**TNA1 – High-affinity nicotinic acid transporter in Saccharomyces cerevisiae [P53322]**

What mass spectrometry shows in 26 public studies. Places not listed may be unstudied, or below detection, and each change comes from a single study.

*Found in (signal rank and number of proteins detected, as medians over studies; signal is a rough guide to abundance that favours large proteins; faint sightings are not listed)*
cultured cells  #2100 of 3800 (13 studies, middle half 1700 to 2500)

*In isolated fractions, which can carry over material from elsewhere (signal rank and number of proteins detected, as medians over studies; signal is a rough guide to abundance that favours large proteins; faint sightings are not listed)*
cultured cells, vacuolar membrane  #440 of 2600 (1 study)
cultured cells, vacuoles  #440 of 2100 (1 study)
cultured cells, 12,000 g pellet  #910 of 3600 (1 study)
cultured cells, 6,000 g pellet  #1200 of 4000 (1 study)

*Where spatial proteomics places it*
plasma membrane  yeast cells

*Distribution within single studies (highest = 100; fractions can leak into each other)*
fractions of cultured cells: ER membranes, Rtn1 immunoisolation 100, carbonate-washed membranes 51, crude membranes 33, whole 14
fractions of cultured cells: 12,000 g pellet 100, 6,000 g pellet 95, 3,000 g pellet 65, 1,000 g pellet 63, down to 78,000 g pellet 4

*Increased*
tryptophan-lacking vs tryptophan-containing medium, both in hydroxyurea [ymr1∆ inp53∆ mutant Saccharomyces cerevisiae cells]: 3.6x (n=3)
30 min recovery vs YPE growth, wild type [Saccharomyces cerevisiae cells]: 2.6x (n=3)
2 h recovery vs YPE growth, wild type [Saccharomyces cerevisiae cells]: 2.9x (n=3)
antimycin A vs no antimycin A, 20 h glucose starvation [haploid Saccharomyces cerevisiae cells grown in SCD medium]: 3.2x (n=4)

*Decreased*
tunicamycin (4 h) vs untreated [wild-type Saccharomyces cerevisiae cells grown in SCD medium]: 1.6x (n=4)
tunicamycin (4 h) vs untreated, in rpn4 deletion cells [wild-type Saccharomyces cerevisiae cells grown in SCD medium]: 1.8x (n=4)
nitrogen limitation (C/N 30) vs carbon limitation [Saccharomyces cerevisiae chemostat cultures at dilution rate 0.2 per hour]: 4.1x (n=2)
nitrogen limitation (C/N 50) vs carbon limitation [Saccharomyces cerevisiae chemostat cultures at dilution rate 0.2 per hour]: 9.1x (n=2)
nitrogen limitation (C/N 115) vs carbon limitation [Saccharomyces cerevisiae chemostat cultures at dilution rate 0.2 per hour]: 10x (n=2)
Zeocin vs untreated, in wild-type cells [chromatin fraction of alpha-factor G1-arrested Saccharomyces cerevisiae cells]: 1.5x (n=3)
Zeocin vs untreated, in arp8 deletion cells [whole-cell extract of alpha-factor G1-arrested Saccharomyces cerevisiae cells]: 1.4x (n=3)
37 °C for 60 min vs 25 °C, Hsf1-depleted Msn2/4-deleted cells [Saccharomyces cerevisiae cells]: 4.4x (n=3)
Hsf1 depletion with Msn2/Msn4 deletion vs wild type, at 37 °C for 60 min [Saccharomyces cerevisiae cells]: 6.2x (n=3)
Hsf1 depletion with Msn2/Msn4 deletion vs control strain, at 42 °C for 30 min [Saccharomyces cerevisiae anchor-away strain cells]: quantified only in Control 42C (n=3)
desiccated and rehydrated soluble fraction vs total lysate [clarified lysate of Saccharomyces cerevisiae BY4742 cells from log-phase culture]: 1.8x (n=3)
PSD1 overexpression import stress vs no stress [whole-cell lysates of W303 yeast expressing V5-Pdr3]: 2.4x (n=3)
prior heat shock vs no heat shock, 1 h glucose starvation [haploid Saccharomyces cerevisiae cells grown in SCD medium]: 2.4x (n=4)
prior heat shock vs no heat shock, 20 h glucose starvation with antimycin A [haploid Saccharomyces cerevisiae cells grown in SCD medium]: 2.1x (n=4)

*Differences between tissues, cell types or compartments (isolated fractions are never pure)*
Elo3-isolated ER membranes vs whole cell lysate [Saccharomyces cerevisiae cells expressing Elo3 bait grown in SCD complete medium]: 14x higher (n=3)
Rtn1-isolated ER membranes vs whole cell lysate [Saccharomyces cerevisiae cells expressing Rtn1 bait grown in SCD complete medium]: 13x higher (n=3)

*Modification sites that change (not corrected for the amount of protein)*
S55 phosphorylation (P53322): starvation vs exponential growth [Saccharomyces cerevisiae BY4741 cells]: 2.2x higher (n=2)
T66 phosphorylation (P53322): nitrogen starvation vs exponential growth, wild type [Saccharomyces cerevisiae wild-type cells grown in synthetic dextrose complete medium]: 2.4x higher (n=6)
T66 phosphorylation (P53322): starvation vs exponential growth [Saccharomyces cerevisiae BY4741 cells]: 3.7x lower (n=2)
T67 phosphorylation (P53322): heat shock vs exponential growth, both untreated [Saccharomyces cerevisiae cells grown in SD medium]: quantified only in heat shock untreated (n=3)
T67 phosphorylation (P53322): nitrogen starvation vs exponential growth, wild type [Saccharomyces cerevisiae wild-type cells grown in synthetic dextrose complete medium]: 1.7x higher (n=6)